Arabidopsis thaliana P4H5 (Prolyl 4-hydroxylase 5) [Q24JN5]

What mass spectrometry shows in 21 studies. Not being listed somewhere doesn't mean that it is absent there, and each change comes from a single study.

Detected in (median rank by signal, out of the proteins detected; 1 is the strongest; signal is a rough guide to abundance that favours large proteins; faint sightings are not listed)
- shoot: #1300 of 5300 (2 studies, 1200 to 1400)
- root: #1500 of 5700 (6 studies, 540 to 1900)
- whole plant: #1700 of 4900 (3 studies, 1600 to 2600)
- cell suspension culture: #1800 of 4800 (1 study)
- seedling: #1900 of 4800 (6 studies, 780 to 4300)
- seed: #4000 of 7800 (1 study)

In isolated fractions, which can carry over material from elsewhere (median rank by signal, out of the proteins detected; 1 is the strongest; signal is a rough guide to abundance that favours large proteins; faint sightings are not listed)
- root, plasma membrane: #380 of 4800 (1 study)

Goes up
- leaves of 28-day-old Arabidopsis thaliana plants; pNHP1 line vs wild type: 3.9× (n=3)
- leaves of 28-day-old Arabidopsis thaliana plants; pNHP2 line vs wild type: 3.9× (n=3)
- whole Arabidopsis thaliana plants; var1-1 mutant vs wild type, under cold stress at 12 °C: 2.7× (n=3)
- Arabidopsis thaliana plants; carbon starvation vs control with carbon, in atg5 knockout: 1.7× (n=4)
- Arabidopsis thaliana plants; nitrogen starvation vs control with nitrogen, in atg5 knockout: 1.6× (n=4)

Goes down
- seeds of Arabidopsis thaliana accession Cvi-0 vs seeds of Arabidopsis thaliana accession Col-0; Cvi-0 vs Col-0, imbibed seeds, monosomal fraction: 2.5× (n=3)
- Arabidopsis thaliana Col-0 plants; nitrogen starvation vs control with nitrogen: 1.6× (n=4)